Mus musculus Elapor2 (Endosome/lysosome-associated apoptosis and autophagy regulator family member 2) [Q3UZV7]

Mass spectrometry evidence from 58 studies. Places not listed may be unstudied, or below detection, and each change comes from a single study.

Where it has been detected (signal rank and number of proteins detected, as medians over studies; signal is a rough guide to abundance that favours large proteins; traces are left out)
- NSC-34 cells | no. 1100 of 6300 (1 study)
- Purkinje cells | no. 1200 of 2600 (1 study)
- dorsal root ganglion | no. 2200 of 7900 (3 studies, 1100 to 2600)
- mini-oocytes | no. 1900 of 6000 (1 study)
- MIN6 cells | no. 2000 of 5600 (2 studies, 1400 to 2700)
- pancreatic islets | no. 2300 of 7200 (4 studies, 1400 to 3100)
- thalamus | no. 3300 of 8800 (1 study)
- Neuro-2a cells | no. 2700 of 5500 (2 studies, 2300 to 3100)
- cortical neurons | no. 3200 of 7700 (2 studies, 3000 to 3400)
- forebrain excitatory neurons | no. 2600 of 4700 (1 study)
- neuroblastoma tumor | no. 3500 of 8200 (2 studies, 3200 to 3700)
- oocytes | no. 2700 of 4700 (2 studies, 2400 to 2900)
- full-grown oocytes | no. 2600 of 4200 (1 study)
- striatum | no. 3600 of 7800 (3 studies, 3200 to 5000)
- hippocampal neurons | no. 3900 of 8000 (1 study)
- retina | no. 3900 of 7500 (2 studies, 3300 to 4400)
- cortex | no. 3700 of 6700 (1 study)
- cerebral cortex | no. 3900 of 7000 (5 studies, 3400 to 4900)
- podocytes | no. 4100 of 7400 (1 study)
- brain | no. 4200 of 7400 (13 studies, middle half 3800 to 4600)
- cortical astrocytes | no. 4000 of 6500 (1 study)
- prefrontal cortex | no. 4000 of 6400 (1 study)
- hippocampus | no. 4300 of 6800 (3 studies, 3000 to 4300)
- cerebellum | no. 4200 of 6600 (3 studies, 4100 to 4500)
- primary neurons | no. 5000 of 9200 (1 study)
- liver | no. 5700 of 9600 (2 studies, 4400 to 7000)
- kidney | no. 7100 of 11000 (1 study)

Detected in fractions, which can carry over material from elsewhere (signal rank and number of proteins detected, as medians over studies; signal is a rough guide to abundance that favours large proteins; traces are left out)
- brain, extracellular vesicles | no. 310 of 3700 (1 study)

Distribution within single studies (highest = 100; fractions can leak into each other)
- brain 100, liver 22, kidney 21
- dorsal root ganglion 100, dorsal spinal cord 33
- tectum 100, striatum 73, frontal cortex 68, septum 64, down to hippocampus 49

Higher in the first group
- 32 °C vs 37 °C, both in 350 mOsm/l medium [quiescent primary lung fibroblasts from mice, grown to confluence in culture]: 1.9x (n=2)
- 4F mini-oocytes (day 21) vs in vivo fully grown oocytes [oocyte-like cells (mini-oocytes) induced in culture from mouse embryonic stem cells vs fully grown oocytes collected from ovaries of mice]: 2.8x (n=3)
- 8F mini-oocytes (day 21) vs in vivo fully grown oocytes [oocyte-like cells (mini-oocytes) induced in culture from mouse embryonic stem cells vs fully grown oocytes collected from ovaries of mice]: 2.4x (n=3)
- E17 vs E15.5 [polysome fraction from neocortex of CD-1 mice]: quantified only in E17 (n=3)
- postnatal day 5 vs day 2 [oocytes isolated from mouse ovaries]: 3.8x (n=6)

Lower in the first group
- postnatal day 10 vs day 5 [oocytes isolated from mouse ovaries]: 1.5x (n=6)

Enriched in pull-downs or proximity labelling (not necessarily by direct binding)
- TGOLN BioID pull-down vs luciferase BioID control [BioID streptavidin pull-downs from cultured mouse cortical neurons]: 2.6x (n=3)
- Advillin-Cre TurboID vs Cre-negative control, both given biotin water [streptavidin pull-downs from L3-L5 dorsal root ganglia of adult mice fed biotin water]: quantified only in TurboID neurons (n=8)

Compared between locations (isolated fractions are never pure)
- dorsal spinal cord vs dorsal root ganglia [Mus musculus]: 3x lower (n=6)
- kidney vs brain [Mus musculus]: 4.8x lower (n=2)
- liver vs brain [Mus musculus]: 4.6x lower (n=2)